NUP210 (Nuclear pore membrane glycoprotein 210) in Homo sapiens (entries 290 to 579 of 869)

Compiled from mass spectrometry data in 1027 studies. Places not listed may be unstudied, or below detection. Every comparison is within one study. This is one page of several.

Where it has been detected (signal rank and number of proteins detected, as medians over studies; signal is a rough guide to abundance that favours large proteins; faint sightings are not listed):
- H226 cells | #1000 of 3100 (1 study)
- foreskin fibroblasts | #1700 of 9000 (1 study)
- macrophages | #1100 of 3600 (2 studies, 900 to 1300)
- A549 cells | #1500 of 6400 (25 studies, middle half 1100 to 1800)
- SUP-T1 cells | #950 of 2700 (2 studies, 640 to 1300)
- OPM-2 cells | #1700 of 8100 (1 study)
- MEG-01 cells | #1600 of 7300 (2 studies, 1300 to 1900)
- astrocytes | #1400 of 5600 (1 study)
- jejunal enteroids | #1500 of 6700 (1 study)
- iPSC-derived cardiomyocytes | #1400 of 6000 (7 studies, 1100 to 3600)
- NUGC cells | #890 of 2200 (1 study)
- nasal mucosa | #1200 of 4000 (1 study)
- skull | #1200 of 4200 (2 studies, 1100 to 1300)
- LM2 cells | #1600 of 7100 (1 study)
- A549-ACE2 cells (Homo sapiens with Severe acute respiratory syndrome coronavirus 2) | #1400 of 5700 (3 studies, 630 to 2100)
- VCaP cells | #1500 of 6300 (2 studies, 960 to 2000)
- UT-7 cells | #1400 of 5900 (1 study)
- Panc 10.05 cells | #1400 of 5500 (1 study)
- iPSC-derived microglia | #1500 of 6500 (3 studies, 1400 to 1900)
- NBL-S cells | #1200 of 3900 (1 study)
- SW480 cells | #1500 of 6500 (9 studies, middle half 890 to 1600)
- breast tumor | #1200 of 4100 (7 studies, 720 to 1400)
- pancreas | #1500 of 6200 (3 studies, 1500 to 2400)
- iPSC-derived astrocytes (Homo sapiens with JC polyomavirus) | #1700 of 7600 (1 study)
- intrahepatic cholangiocarcinoma cell lines | #1000 of 2700 (1 study)
- cortical organoids | #1400 of 4900 (4 studies, 950 to 2100)
- KM12C cells | #1600 of 6800 (1 study)
- NCI-H2030 cells | #1500 of 5600 (2 studies, 1100 to 1800)
- H460 cells | #1400 of 4800 (2 studies, 770 to 2000)
- HUVEC-CS cells | #1500 of 5900 (1 study)
- Ramos cells | #1400 of 4500 (5 studies, 570 to 2200)
- metastatic pancreatic ductal adenocarcinoma tumor | #1700 of 7000 (1 study)
- 3D bone model | #1200 of 3300 (1 study)
- Huh7 xenograft tumor (Homo sapiens with Mus musculus) | #1400 of 4400 (1 study)
- skin tumor | #1600 of 6500 (1 study)
- HK-2 cells | #1400 of 4600 (2 studies, 1100 to 1700)
- intermediate monocytes | #1300 of 4100 (1 study)
- stem cell-derived islets | #1400 of 4700 (1 study)
- liver spheroids | #1600 of 5900 (1 study)
- iPSC-derived neurons | #1700 of 6800 (6 studies, 830 to 2400)
- Caco-2 cells (Homo sapiens with Severe acute respiratory syndrome coronavirus 2) | #1500 of 5100 (4 studies, 590 to 3200)
- SiHa cells (Homo sapiens with Human papillomavirus type 16) | #1300 of 3900 (1 study)
- pancreatic islets | #1600 of 5800 (2 studies, 1200 to 2000)
- monocyte-derived dendritic cells | #980 of 2100 (1 study)
- bone marrow plasma cells | #1500 of 4900 (2 studies, 1300 to 1700)
- skin-derived mast cells | #1400 of 4100 (1 study)
- blood neutrophils | #1300 of 3800 (9 studies, middle half 1200 to 1600)
- 2102Ep cells | #1200 of 3200 (1 study)
- induced neurons | #1700 of 5900 (5 studies, 1100 to 3200)
- MO3.13 cells | #1100 of 2400 (2 studies, 720 to 1400)
- kidney tubular epithelial cells | #2100 of 9200 (1 study)
- HEL cells | #1600 of 5500 (1 study)
- glioblastoma cells | #1800 of 6400 (3 studies, 970 to 1800)
- SK-BR-3 cells | #1700 of 5700 (2 studies, 510 to 2800)
- MFM223 and MDA-MB-231 cells | #1800 of 6900 (1 study)
- HEK293A cells | #1500 of 4400 (1 study)
- kidney tubules | #1600 of 5000 (1 study)
- hepatic progenitor cells | #1300 of 3400 (1 study)
- C3A cells | #1300 of 3400 (1 study)
- RPTEC/TERT1 cells | #1400 of 4000 (1 study)
- NCI-H838 cells | #1300 of 3100 (1 study)
- OCI cells | #1200 of 2900 (1 study)
- cardiac microtissue | #1300 of 3300 (1 study)
- gastric tumor tissue | #870 of 1500 (1 study)
- KM12SM cells | #1900 of 6700 (1 study)
- iPSC-derived dopaminergic neurons | #2100 of 8800 (1 study)
- lung tumor | #1600 of 4700 (5 studies, 970 to 4300)
- HEK293T cells (Homo sapiens with Severe acute respiratory syndrome coronavirus 2) | #1600 of 5200 (1 study)
- brainstem organoids | #1200 of 3000 (1 study)
- DLD-1 cells | #1500 of 4200 (8 studies, middle half 1000 to 1600)
- osteosarcoma cells | #1900 of 7100 (1 study)
- iPSC-derived cortical neurons | #1700 of 5500 (2 studies, 1400 to 1900)
- NCI-H292 cells | #1800 of 6000 (1 study)
- Caco-2 cells | #1600 of 4900 (6 studies, 1100 to 2000)
- SK-N-BE(2) cells (Homo sapiens with Human alphaherpesvirus 3) | #1700 of 5600 (1 study)
- bile duct | #1600 of 4600 (1 study)
- epithelium overlying fibroblastic foci | #1200 of 2500 (1 study)
- LP-1 cells | #2100 of 8100 (1 study)
- low-grade serous ovarian carcinoma cell lines | #1700 of 5500 (1 study)
- HPAF-II cells | #1200 of 2700 (3 studies, 1100 to 1700)
- NIH:OVCAR-3 cells | #1700 of 4900 (1 study)
- WM-266-4 cells | #1200 of 2500 (1 study)
- pancreatic cancer cells | #1900 of 6300 (3 studies, 92 to 2300)
- LS174T cells | #1600 of 4700 (2 studies, 1100 to 2200)
- cortical neurons | #1100 of 2200 (1 study)
- NCI-H23 cells | #1900 of 6100 (2 studies, 1500 to 2300)
- pancreatic stroma | #1800 of 5300 (1 study)
- HaCaT cells | #2200 of 8400 (3 studies, 2100 to 2600)
- skull bone marrow | #1600 of 4300 (1 study)
- pancreatic tumor | #2200 of 8200 (2 studies, 1500 to 2900)
- MCF10A cells | #2000 of 6800 (6 studies, 250 to 3000)
- OV81.2 cells | #2100 of 7200 (1 study)
- OMM2.5 cells | #1400 of 3400 (1 study)
- RT-112 cells | #1300 of 2600 (1 study)
- prostate cancer organoids | #2100 of 7100 (1 study)
- MDA-MB-231 cells | #1800 of 5200 (16 studies, middle half 1100 to 2200)
- Huh-7 Lunet cells | #1300 of 2700 (1 study)
- SCaBER cells | #1900 of 5400 (1 study)
- prostate tumor xenograft | #1000 of 1500 (1 study)
- cortical plate | #1300 of 2600 (1 study)
- A2780 cells | #2200 of 7300 (3 studies, 1100 to 2800)
- liver metastasis | #2200 of 7000 (1 study)
- iPSC-derived myoblasts | #2000 of 5700 (1 study)
- pluripotent stem cells | #2000 of 5600 (1 study)
- tonsil | #1600 of 3600 (2 studies, 1500 to 1700)
- intestinal organoid monolayers (Homo sapiens with microbial community) | #2100 of 6300 (1 study)
- A431 cells | #2300 of 7900 (3 studies, 580 to 2400)
- trophectoderm-like cells | #2400 of 8600 (1 study)
- differentiated neural progenitor cells | #2000 of 5900 (1 study)
- THP-1 cells (Homo sapiens with Mycobacterium marinum) | #1500 of 3100 (1 study)
- cardiac organoids | #1900 of 5200 (2 studies, 1300 to 2500)
- UM-UC-3 cells | #1500 of 3100 (1 study)
- endometrium | #1700 of 4000 (1 study)
- colorectal cancer organoids | #2100 of 6200 (3 studies, 910 to 2300)
- hippocampal graft (Homo sapiens with Mus musculus) | #2300 of 7600 (1 study)
- podocytes | #1400 of 2900 (1 study)
- iPSC-derived astrocytes | #2200 of 6800 (4 studies, 990 to 3400)
- MUTZ-3 cells | #1700 of 4200 (1 study)
- RD cells | #2400 of 7700 (2 studies, 2300 to 2400)
- bronchoalveolar lavage fluid | #1800 of 4600 (1 study)
- heart | #1400 of 2800 (1 study)
- hepatocyte-like cells | #1600 of 3300 (1 study)
- sputum | #1400 of 2600 (1 study)
- hepatocytes | #1700 of 3800 (6 studies, 1000 to 2300)
- honeycomb cyst airway | #1600 of 3500 (1 study)
- midbrain organoids | #2200 of 6300 (1 study)
- monocyte-derived macrophages | #1800 of 4300 (9 studies, middle half 1300 to 2000)
- kidney | #1700 of 3900 (5 studies, 1200 to 2300)
- SUIT-2 cells | #1400 of 2500 (1 study)
- 143B cells | #1900 of 4500 (1 study)
- pancreatic duct-like organoids | #2000 of 5200 (2 studies, 850 to 3200)
- H1944 cells | #1400 of 2700 (1 study)
- HaCaT cells (Homo sapiens with Human alphaherpesvirus 1) | #2100 of 5800 (1 study)
- iPSC-derived cardiomyocyte differentiation culture | #1900 of 4400 (1 study)
- differentiated neurons | #1600 of 3200 (1 study)
- dentate gyrus | #2000 of 4900 (1 study)
- EBC-1 cells | #2000 of 5000 (2 studies, 1400 to 2600)
- KURAMOCHI cells | #2000 of 5100 (1 study)
- colorectal tumor | #2000 of 5100 (4 studies, 1800 to 2900)
- ileum | #1700 of 3500 (1 study)
- JHOC-5 cells | #2400 of 6900 (2 studies, 2200 to 2500)
- PC-3 and PC-3M cells | #1500 of 2600 (1 study)
- lung | #1900 of 4600 (6 studies, 840 to 3600)
- neutrophils | #1600 of 3100 (4 studies, 1400 to 2200)
- lung adenocarcinoma cells | #2400 of 7100 (2 studies, 680 to 4100)
- telencephalic organoids | #2200 of 5900 (1 study)
- prefrontal cortex | #2700 of 8500 (1 study)
- A549 cells (Homo sapiens with Severe acute respiratory syndrome coronavirus 2) | #1900 of 4500 (3 studies, 1300 to 2000)
- pluripotent stem cell-derived neurons | #1800 of 4100 (1 study)
- U2OS cells | #2400 of 6600 (13 studies, middle half 1800 to 2900)
- iPSC-derived macrophages | #2000 of 4500 (4 studies, 1300 to 2400)
- anterior lens capsule | #2200 of 5500 (1 study)
- A549-ACE2 cells (Homo sapiens with Severe acute respiratory syndrome-related coronavirus) | #2200 of 5700 (1 study)
- pancreatic tumor epithelium | #1700 of 3200 (1 study)
- placental villi | #1700 of 3200 (1 study)
- PL45 cells | #1500 of 2500 (1 study)
- H1299 cells | #2600 of 7300 (3 studies, 2400 to 3900)
- skin | #2100 of 4700 (3 studies, 1100 to 3200)
- RCC4 cells | #2400 of 6300 (1 study)
- ChiPS4 cells | #1900 of 3900 (1 study)
- frontal lobe | #1700 of 3000 (1 study)
- exocrine pancreas | #2300 of 5800 (2 studies, 2200 to 2500)
- esophagus | #2300 of 5800 (3 studies, 1900 to 2400)
- amniotic fluid cells | #1600 of 2700 (1 study)
- SW1990 cells | #2600 of 7000 (1 study)
- K029A cells | #2500 of 6600 (1 study)
- liver | #2200 of 4900 (14 studies, middle half 1700 to 2700)
- low-density neutrophils | #1800 of 3200 (1 study)
- adipose tissue mast cells | #1700 of 3000 (1 study)
- MIA PaCa-2 cells | #2400 of 6100 (7 studies, 1500 to 4500)
- mammary xenograft tumor (Homo sapiens with Mus musculus) | #2800 of 8100 (1 study)
- colon mucosa | #2100 of 4600 (2 studies, 2100 to 2200)
- SK-N-BE(2)-C cells | #2200 of 4700 (1 study)
- stem cell-derived cardiomyocyte aggregates | #2000 of 4000 (1 study)
- trophoblast stem cells | #2300 of 5200 (2 studies, 2300 to 2400)
- CFPAC-1 cells | #1500 of 2300 (1 study)
- Panc-1 cells | #2700 of 6800 (4 studies, 1600 to 4000)
- skin mast cells | #1800 of 2900 (1 study)
- MNT-1 cells | #2500 of 5800 (2 studies, 990 to 4000)
- neurons | #2500 of 5800 (1 study)
- SK-MEL-2 cells | #2700 of 6600 (1 study)
- sonicate fluid | #1700 of 2700 (1 study)
- 1321N1 cells | #3500 of 11000 (1 study)
- Flp-In 293 cells | #2900 of 7700 (1 study)
- H9 embryonic stem cells | #2300 of 4600 (1 study)
- microglia | #2900 of 7200 (1 study)
- A375 cells | #2600 of 6100 (7 studies, 1800 to 5600)
- placental villi (Homo sapiens with Zika virus) | #1900 of 3200 (1 study)
- monocyte-derived mature dendritic cells (Homo sapiens with Human alphaherpesvirus 1) | #2100 of 3900 (1 study)
- double-positive cells | #2600 of 5800 (1 study)
- brain | #2400 of 5100 (3 studies, 1900 to 3600)
- oral squamous cell carcinoma | #2300 of 4600 (1 study)
- mature monocyte-derived dendritic cells (Homo sapiens with human herpesvirus 1) | #2100 of 3800 (1 study)
- SK-MEL-28 cells | #3600 of 11000 (1 study)
- SUM159PT cells | #2600 of 5600 (4 studies, 2100 to 3600)
- Ewing sarcoma xenograft tumors (Homo sapiens with Mus musculus) | #2600 of 5600 (1 study)
- DAOY cells | #2700 of 5900 (2 studies, 2600 to 2700)
- hepatocyte spheroids | #2000 of 3400 (2 studies, 1900 to 2200)
- hTERT RPE-1 cells | #3100 of 7800 (2 studies, 2500 to 3700)
- cerebellum | #2200 of 3800 (2 studies, 1800 to 2500)
- OVSAHO cells | #2500 of 5000 (1 study)
- umbilical vein endothelial cells | #1900 of 2900 (1 study)
- pancreatic ductal adenocarcinoma xenograft (Homo sapiens with Mus musculus) | #1900 of 2800 (1 study)
- mature monocyte-derived dendritic cells (Homo sapiens with human herpesvirus 2) | #2200 of 3800 (1 study)
- MDA-MB-415 cells | #2200 of 4000 (1 study)
- colon | #2300 of 4400 (3 studies, 1800 to 2400)
- jejunal mucosa | #2800 of 6400 (1 study)
- head and neck squamous cell carcinoma tumor | #3400 of 9200 (1 study)
- ACHN cells | #2100 of 3400 (1 study)
- HCC1937 cells | #2300 of 4100 (1 study)
- colorectal adenoma | #2600 of 5200 (2 studies, 2400 to 2800)
- Huh1 cells | #2800 of 5900 (2 studies, 1300 to 4400)
- glioblastoma primary cells | #2100 of 3200 (1 study)
- teratoma | #2200 of 3400 (1 study)
- Purkinje cells | #2200 of 3400 (1 study)
- primary hepatocytes | #2800 of 5400 (2 studies)
- monocyte-derived mature dendritic cells (Homo sapiens with Human alphaherpesvirus 2) | #2400 of 3900 (1 study)
- white matter | #3200 of 6900 (1 study)
- HPNE cells | #2800 of 4900 (1 study)
- LGG275 astrocytoma cells | #2900 of 5300 (1 study)
- breast | #3200 of 6600 (2 studies, 2200 to 4200)
- blastocyst | #3000 of 5800 (1 study)
- DKFZ-BT66 cells | #3000 of 5700 (1 study)
- mature monocyte-derived dendritic cells | #2500 of 3800 (1 study)
- SW48 cells | #2300 of 3400 (1 study)
- high-grade glioma | #2400 of 3500 (2 studies, 1600 to 3100)
- HK-2 cells (Homo sapiens with Severe acute respiratory syndrome coronavirus 2) | #2700 of 4300 (1 study)
- hematopoietic stem cells | #2400 of 3500 (1 study)
- T24 cells | #3600 of 7700 (2 studies, 1600 to 5600)
- imBMEP-A cells | #2500 of 3500 (1 study)
- DKFZ-BT40 cells | #3100 of 5600 (1 study)
- SK-OV-3 cells | #2800 of 4400 (4 studies, 1400 to 3400)
- adrenal gland | #3500 of 6900 (2 studies, 2800 to 4100)
- BeWo b30 cells | #2700 of 4000 (1 study)
- occipital artery | #2700 of 4200 (1 study)
- jejunal enterocytes | #3300 of 6200 (1 study)
- monocyte-derived mature dendritic cells | #2700 of 3800 (1 study)
- RPE-1 cells | #2900 of 4600 (1 study)
- patient-derived glioblastoma cells | #2800 of 4100 (1 study)
- urinary bladder | #2900 of 4600 (1 study)
- 2-cell embryo | #3400 of 6100 (1 study)
- NCI-H1975 cells | #3200 of 5500 (2 studies, 1200 to 5300)
- cultured breast cell line | #3700 of 6900 (1 study)
- HMC3 cells | #4000 of 8100 (2 studies, 3800 to 4200)
- transplanted colon organoids | #3700 of 6700 (1 study)
- iPSC-derived midbrain dopaminergic neurons | #3800 of 6800 (2 studies, 3700 to 3800)
- cerebral cortex | #3600 of 6100 (2 studies, 3500 to 3700)
- germinal vesicle oocytes | #3700 of 6000 (1 study)
- LX-2 cells | #4100 of 7300 (2 studies, 3600 to 4700)
- colon goblet cells | #4000 of 6800 (1 study)
- lentoid bodies | #4500 of 8700 (1 study)
- osteoblasts | #4200 of 7100 (1 study)
- giant cell tumor of bone cells | #4300 of 7000 (1 study)
- bone marrow mesenchymal stem cells | #4300 of 7100 (1 study)
- HT-1080 cells | #4700 of 8200 (1 study)
- thoracic aorta | #4400 of 6800 (1 study)
- SK-MEL-147 cells | #4900 of 8000 (1 study)
- WM239A cells | #4900 of 7200 (1 study)
- mesenchymal stem cells | #5200 of 7500 (1 study)

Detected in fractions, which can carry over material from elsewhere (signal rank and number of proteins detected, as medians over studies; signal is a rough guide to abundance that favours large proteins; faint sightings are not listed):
- PNT2 cells, membranes | #70 of 3000 (1 study)
- K562 cells, lysosomal insoluble fraction | #120 of 3600 (1 study)
- Caco-2 cells, membranes | #100 of 2600 (1 study)
- plasma cells, cell surface | #120 of 3500 (1 study)
- metastatic melanoma tissue, extracellular vesicles | #160 of 6000 (1 study)
- RS4;11 cells, cell surface | #120 of 2600 (1 study)
- myeloma cell lines, cell surface | #67 of 850 (1 study)
- HCT116 cells, nucleus | #140 of 3500 (3 studies, 120 to 580)
- NCI-H358 tumoroids, extracellular matrix extract | #120 of 2500 (1 study)
- HEK293T cells, REEP5-positive ER membrane vesicles | #180 of 3700 (1 study)
- K562 cells, NP-40-soluble fraction | #220 of 5400 (1 study)
- HepG2 cells, mitochondria | #130 of 1700 (1 study)
- HEK293T cells, SEC61b-positive ER membrane vesicles | #130 of 1700 (1 study)
- PC-3 cells, membranes | #230 of 4600 (1 study)
- SK-BR-3 cells, membranes | #170 of 2500 (1 study)
- HEK293F cells, nucleus | #240 of 5100 (1 study)
- ARH-77 cells, cell surface | #180 of 2500 (1 study)
- SU-DHL-5 cells, chromatin | #230 of 3400 (1 study)
- Huh7 cells, nucleus | #260 of 4200 (1 study)
- RPMI 8226 cells, cell surface | #220 of 2900 (2 studies, 170 to 280)
- fetal cortex cerebroids, insoluble extracellular matrix fraction | #210 of 2500 (1 study)
- L363 cells, cell surface | #230 of 3000 (1 study)
- EBV B lymphoblastoid cells, cell surface | #230 of 2700 (1 study)
- AMO-1 cells, cell surface | #240 of 2600 (3 studies, 220 to 310)
- kidney tubulointerstitium, cellular fraction | #220 of 2000 (1 study)
- RPE1 cells, chromatin | #360 of 4600 (1 study)
- LAPC-4 cells, extracellular vesicles | #420 of 5600 (1 study)
- BEL-1 cells, cell surface | #270 of 2300 (1 study)
- B-ALL cell lines, cell surface | #150 of 750 (1 study)
- MM.1S cells, cell surface | #310 of 2900 (1 study)
- HCT116 cells, membranes | #280 of 2400 (1 study)